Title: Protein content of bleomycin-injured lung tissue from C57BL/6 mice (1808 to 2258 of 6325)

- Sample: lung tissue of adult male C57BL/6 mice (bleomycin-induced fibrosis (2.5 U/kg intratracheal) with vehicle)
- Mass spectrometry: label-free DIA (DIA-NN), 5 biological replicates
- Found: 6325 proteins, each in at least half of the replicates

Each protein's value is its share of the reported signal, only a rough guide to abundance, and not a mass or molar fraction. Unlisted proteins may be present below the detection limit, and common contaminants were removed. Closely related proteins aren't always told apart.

Rank,Gene,Abundance (ppm),Found in
1808,Btf3,72,5/5
1809,Efemp2,72,5/5
1810,Stard10,72,5/5
1811,Aldh18a1,72,5/5
1812,Pdcd10,71,5/5
1813,Iscu,71,5/5
1814,Phgdh,71,5/5
1815,Yap1,71,5/5
1816,Ppp2r5a,71,5/5
1817,Ube2i,71,5/5
1818,Carmil1,71,5/5
1819,Eci2,71,5/5
1820,Man2c1,71,5/5
1821,Dnah11,71,5/5
1822,Glul,71,5/5
1823,Phpt1,71,5/5
1824,Map7d1,71,5/5
1825,Apex1,71,5/5
1826,Rbm25,71,5/5
1827,Gaa,71,5/5
1828,Slc34a2,71,5/5
1829,Vcam1,70,5/5
1830,Atxn2l,70,5/5
1831,Mme,70,5/5
1832,Pdlim7,70,5/5
1833,Gpt,70,5/5
1834,Gmfg,70,5/5
1835,Map3k3,70,5/5
1836,Rtn3,70,5/5
1837,Kpna3,70,5/5
1838,Erap1,70,5/5
1839,Skt,70,5/5
1840,Washc5,70,5/5
1841,Scel,70,5/5
1842,Smap2,70,5/5
1843,Pck2,69,5/5
1844,Ate1,69,5/5
1845,Uchl1,69,5/5
1846,Mta2,69,5/5
1847,Pid1,69,5/5
1848,Efl1,69,5/5
1849,Mat2a,69,5/5
1850,Alg5,69,5/5
1851,Hnrnpll,69,5/5
1852,Adam9,69,5/5
1853,Hspa2,69,5/5
1854,Ltf,69,5/5
1855,Lin7b/Lin7c/Lin7a,69,5/5
1856,Mfge8,69,5/5
1857,Opa1,69,5/5
1858,Snrpg,69,5/5
1859,Inpp5d,69,5/5
1860,Rpl24,69,5/5
1861,Nhlrc2,69,5/5
1862,Flot2,69,5/5
1863,Pabpn1,69,5/5
1864,Akr1e2,68,5/5
1865,Sptlc2,68,5/5
1866,Stx4,68,5/5
1867,Impact,68,5/5
1868,Lima1,68,5/5
1869,Acacb/Acaca,68,5/5
1870,Aoc3,68,5/5
1871,Rad23a,68,5/5
1872,Agpat4,68,5/5
1873,Crkl,68,5/5
1874,Cdk6,68,5/5
1875,Nub1,68,5/5
1876,Acsl4,68,5/5
1877,Acp1,68,5/5
1878,Gmpr,68,5/5
1879,Dbn1,68,5/5
1880,Gmppa,68,5/5
1881,Csad,68,5/5
1882,Cyp20a1,68,5/5
1883,Necap2,67,5/5
1884,Mpp1,67,5/5
1885,Pygm,67,5/5
1886,Sh3glb1,67,5/5
1887,Arhgef12,67,5/5
1888,Gfpt1,67,5/5
1889,Htra1,67,5/5
1890,Emc2,67,5/5
1891,Mcm3,67,5/5
1892,Mcm7,67,5/5
1893,Crlf3,67,5/5
1894,Psmb7,67,5/5
1895,Mtx2,67,5/5
1896,Actl6a,67,5/5
1897,Sec13,67,5/5
1898,Rap1gds1,67,5/5
1899,Swap70,67,5/5
1900,Ddx17,66,5/5
1901,Afdn,66,5/5
1902,Necap1,66,3/5
1903,Prkg1,66,5/5
1904,Mapk14,66,5/5
1905,Lclat1,66,5/5
1906,Eci3/Eci2,66,5/5
1907,C5ar1,66,5/5
1908,Usp9x,66,5/5
1909,Fgfr1op2,66,5/5
1910,Slc25a13,66,5/5
1911,Ppp5c,66,5/5
1912,Ptpn11,66,5/5
1913,Ube2m,66,5/5
1914,Myo18a,66,5/5
1915,C5,66,5/5
1916,Apool,66,5/5
1917,Cpt2,66,5/5
1918,Polr2i,66,5/5
1919,Col6a1,66,5/5
1920,Cryz,66,5/5
1921,Hmgcs1,66,5/5
1922,Myl9,66,5/5
1923,Rigi,66,5/5
1924,Lrrc47,66,5/5
1925,Rpl34,66,5/5
1926,Rcn1,65,5/5
1927,Rap2a,65,5/5
1928,Tbcd,65,5/5
1929,Abca3,65,5/5
1930,Asrgl1,65,5/5
1931,Adrm1,65,5/5
1932,Atg3,65,5/5
1933,Gmps,65,5/5
1934,Csrp3,65,5/5
1935,Aak1,65,5/5
1936,Ddx42,65,5/5
1937,Serpina1a/Serpina1c,65,5/5
1938,Pqbp1,65,5/5
1939,Trappc6b,65,5/5
1940,Trrap,65,5/5
1941,Tmem115,65,5/5
1942,Snrpa,65,5/5
1943,Drg1,64,5/5
1944,Acot9,64,5/5
1945,C1qb,64,5/5
1946,Mcm2,64,5/5
1947,Pmm1/Pmm2,64,5/5
1948,Sae1,64,5/5
1949,Timp1,64,5/5
1950,Mapkapk2,64,5/5
1951,Sh3d19,64,5/5
1952,Sftpd,64,5/5
1953,Inpp1,64,5/5
1954,Nit1,64,5/5
1955,Naaa,64,5/5
1956,Nmt1,64,5/5
1957,Pld4,64,5/5
1958,Ca8,64,5/5
1959,Otud6b,64,5/5
1960,Scamp3,64,5/5
1961,Ndrg1,64,5/5
1962,Drg2,64,5/5
1963,Ubap2l,63,5/5
1964,Ap3d1,63,5/5
1965,Gspt2/Gspt1,63,5/5
1966,Gk,63,5/5
1967,Enpep,63,5/5
1968,Ado,63,5/5
1969,Tsc22d1,63,5/5
1970,Selenos,63,5/5
1971,Wfdc2,63,5/5
1972,Prmt1,63,5/5
1973,Mgrn1,63,5/5
1974,Gstz1,63,5/5
1975,Arpp19,63,5/5
1976,Lancl2,63,5/5
1977,Tom1l2,63,5/5
1978,Pawr,63,5/5
1979,Bcat2,63,5/5
1980,Usp4,63,5/5
1981,Ankfy1,63,5/5
1982,Tmx1,63,5/5
1983,P01864,63,5/5
1984,Srp72,63,5/5
1985,Evl,63,5/5
1986,Gbp9,62,5/5
1987,H1-2/H1-4/H1-3/…,62,5/5
1988,Siglec1,62,5/5
1989,Cops2,62,5/5
1990,Ak2,62,5/5
1991,Ugt1a6,62,5/5
1992,Rer1,62,5/5
1993,Eif4a3,62,5/5
1994,Serpinh1,62,5/5
1995,Deptor,62,5/5
1996,Lss,62,5/5
1997,Aldh3b1,62,5/5
1998,Afm,62,5/5
1999,Scrn1,62,5/5
2000,Agap1,62,5/5
2001,Gpld1,62,5/5
2002,Nipsnap3b,62,5/5
2003,Col4a2,62,5/5
2004,Tmed7,62,5/5
2005,Ndufs4,62,5/5
2006,Fbln2,62,5/5
2007,Pcyox1,62,5/5
2008,Ints5,62,5/5
2009,Mapre2,62,5/5
2010,Nqo1,62,5/5
2011,Vps25,62,5/5
2012,Hmgcl,62,5/5
2013,Urod,62,5/5
2014,Rnase4,62,5/5
2015,Arpc5l,62,5/5
2016,Parp3,62,5/5
2017,Stt3b,62,5/5
2018,Yipf3,61,5/5
2019,Ecpas,61,5/5
2020,Kank3,61,5/5
2021,Mvk,61,5/5
2022,Nt5dc2,61,5/5
2023,Rab37,61,5/5
2024,Tnfaip8l2,61,5/5
2025,Smtn,61,5/5
2026,Xrn2,61,5/5
2027,Tnpo3,61,5/5
2028,Aldh5a1,61,5/5
2029,Vps28,61,5/5
2030,Pfas,61,5/5
2031,Ndufb8,61,5/5
2032,Cdipt,61,5/5
2033,Trap1,61,5/5
2034,Itga8,61,5/5
2035,Bub3,61,5/5
2036,Lactb2,61,5/5
2037,Cab39,60,5/5
2038,Ppa2,60,5/5
2039,Pla2g4a,60,5/5
2040,Kng2,60,5/5
2041,Nbeal2,60,5/5
2042,Parvg,60,5/5
2043,Fmo5,60,5/5
2044,C1qc,60,5/5
2045,Lrrc8c,60,5/5
2046,Ece1,60,5/5
2047,Agk,60,5/5
2048,Dag1,60,5/5
2049,Tln2,60,5/5
2050,Fkbp4,60,5/5
2051,Fkbp15,60,5/5
2052,Sh3pxd2b,60,5/5
2053,Ndufs7,60,5/5
2054,Ptar1,60,5/5
2055,Rbbp7,60,5/5
2056,Tubb1,60,5/5
2057,Pcyt1a,60,5/5
2058,Ranbp3,59,5/5
2059,Eif2b2,59,5/5
2060,Galm,59,5/5
2061,Postn,59,5/5
2062,Lmnb2,59,5/5
2063,Copg2,59,5/5
2064,Btf3l4,59,5/5
2065,Cisd2,59,5/5
2066,Mrc2,59,5/5
2067,Man2b1,59,5/5
2068,Nsdhl,59,5/5
2069,Glrx5,59,5/5
2070,Magt1,59,5/5
2071,Ddx41,59,4/5
2072,Fcho2,59,5/5
2073,Gbe1,59,5/5
2074,Srp68,59,5/5
2075,Pin4,59,5/5
2076,Atp13a1,59,5/5
2077,Pde6d,59,5/5
2078,Snu13,59,5/5
2079,Plxnb2,58,5/5
2080,Prps2,58,5/5
2081,Cryzl1,58,5/5
2082,Ocln,58,5/5
2083,Rgcc,58,5/5
2084,Atxn10,58,5/5
2085,Ublcp1,58,5/5
2086,Tnfaip8l3,58,5/5
2087,Vps16,58,5/5
2088,Edc4,58,5/5
2089,Mrps9,58,5/5
2090,Ppp1r12c,58,5/5
2091,Spcs1,58,5/5
2092,Asph,58,5/5
2093,Agt,58,5/5
2094,Tbc1d15,58,5/5
2095,Efhd1/Efhd2,58,5/5
2096,Vps26b,58,5/5
2097,Nln,58,5/5
2098,Cttnbp2nl,58,5/5
2099,Kif1c,58,5/5
2100,Dmxl1,58,5/5
2101,Itga6,58,5/5
2102,Col5a2,58,5/5
2103,Me2,58,5/5
2104,Eef1e1,58,5/5
2105,Acin1,58,5/5
2106,Ccdc124,58,5/5
2107,G6pd2/G6pdx,58,5/5
2108,Tsfm,58,5/5
2109,Kank2,58,5/5
2110,Lyve1,57,5/5
2111,Kdm1a,57,5/5
2112,Il1rap,57,5/5
2113,Cfap96,57,3/5
2114,Inip,57,4/5
2115,P4ha2,57,5/5
2116,Isoc2a,57,5/5
2117,Aldh1a2,57,5/5
2118,Exosc10,57,5/5
2119,Man2a1,57,5/5
2120,Spg21,57,5/5
2121,Eif3k,57,5/5
2122,Tmod1,57,5/5
2123,Flnc,57,5/5
2124,Nudcd1,57,5/5
2125,Unc13d,57,5/5
2126,Lamp3,57,5/5
2127,Shroom3,57,5/5
2128,Septin10,57,5/5
2129,Rragd/Rragc,57,5/5
2130,Faf1,57,5/5
2131,Glmp,57,5/5
2132,Plat,57,5/5
2133,Ndufa5,57,5/5
2134,Igbp1,57,5/5
2135,Bclaf1,56,5/5
2136,Rab35,56,5/5
2137,Tmx4,56,5/5
2138,C1s2/C1s1,56,5/5
2139,S100g,56,5/5
2140,Ndufs5,56,5/5
2141,Rela,56,5/5
2142,Nploc4,56,5/5
2143,H2-Eb1,56,5/5
2144,Trnt1,56,5/5
2145,Tom1,56,5/5
2146,Ciapin1,56,5/5
2147,Rcc2,56,5/5
2148,Thy1,56,5/5
2149,Gucy1a2,56,5/5
2150,Igtp,56,5/5
2151,Ppp1r14b,56,5/5
2152,Ndufa4,56,5/5
2153,Tcerg1,56,5/5
2154,Cyb5r1,56,5/5
2155,Lrrc1,56,5/5
2156,Slc25a12,56,5/5
2157,Psat1,56,5/5
2158,Rpa2,55,5/5
2159,Wdr91,55,5/5
2160,Scoc,55,5/5
2161,Pfdn2,55,5/5
2162,Erlin2,55,5/5
2163,Stxbp1,55,5/5
2164,Itgb3,55,5/5
2165,C7,55,5/5
2166,Ctnna2,55,5/5
2167,App,55,5/5
2168,Ass1,55,5/5
2169,Phyhd1,55,5/5
2170,Lpl,55,5/5
2171,Sec61a1,55,4/5
2172,Selenof,55,5/5
2173,Psmb10,55,5/5
2174,Hint2,55,5/5
2175,Atad1,55,5/5
2176,Srrt,55,5/5
2177,Prmt7,55,5/5
2178,Stx8,55,5/5
2179,Fadd,55,5/5
2180,Tmem30a,55,5/5
2181,Vps13c,55,5/5
2182,Slc25a24,55,5/5
2183,Numa1,55,5/5
2184,Dek,55,5/5
2185,Pfn2,55,5/5
2186,Decr1,55,5/5
2187,Spns1,55,5/5
2188,Vps4b,55,5/5
2189,Cdc42ep4,55,5/5
2190,Nek7,55,5/5
2191,Slc39a4,55,5/5
2192,Ndrg2,54,5/5
2193,Memo1,54,5/5
2194,Upf1,54,5/5
2195,Cd177,54,5/5
2196,Tsnax,54,5/5
2197,Lancl1,54,5/5
2198,Farsb,54,5/5
2199,Matr3,54,5/5
2200,Ldah,54,5/5
2201,Mindy3,54,5/5
2202,Prkab1,54,5/5
2203,Ddx21,54,5/5
2204,Mdp1,54,5/5
2205,Strn3,54,5/5
2206,Tmed4,54,5/5
2207,Ndufs8,54,5/5
2208,Clec14a,54,5/5
2209,Hsbp1,54,5/5
2210,Snf8,54,5/5
2211,Hpcal1,54,5/5
2212,Arap1,54,5/5
2213,Lamtor1,54,5/5
2214,Git1,54,5/5
2215,Stab1,54,5/5
2216,Psmd5,54,5/5
2217,H1-0,54,5/5
2218,Cnp,54,5/5
2219,Tspan9,54,5/5
2220,Apoo,54,5/5
2221,Commd3,54,5/5
2222,Atg7,54,5/5
2223,Psmb3,54,5/5
2224,Dctn6,54,5/5
2225,Rpia,53,5/5
2226,Mtx1,53,5/5
2227,Acad8,53,5/5
2228,Rpe,53,5/5
2229,Nek9,53,5/5
2230,Ech1,53,5/5
2231,Mpo,53,5/5
2232,Grpel1,53,5/5
2233,Mpst,53,5/5
2234,Exoc1,53,5/5
2235,Dhrs3,53,5/5
2236,Hdgfl2,53,5/5
2237,Rbms1,53,5/5
2238,Cnbp,53,5/5
2239,Hook3,53,5/5
2240,Camk2g,53,5/5
2241,Traf6,53,5/5
2242,Wipf1,53,5/5
2243,Srrm1,53,5/5
2244,Arl3,53,5/5
2245,Ubqln1,53,5/5
2246,Cryl1,53,5/5
2247,Ankrd52,53,5/5
2248,Cspg4,53,5/5
2249,Hsph1,53,5/5
2250,Jak1,52,5/5
2251,Mycbp2,52,5/5
2252,Sting1,52,5/5
2253,Syne2,52,5/5
2254,Stt3a,52,5/5
2255,Ppp2r5d,52,5/5
2256,Dhrs11,52,5/5
2257,Stat2,52,5/5
2258,Fam98b,52,5/5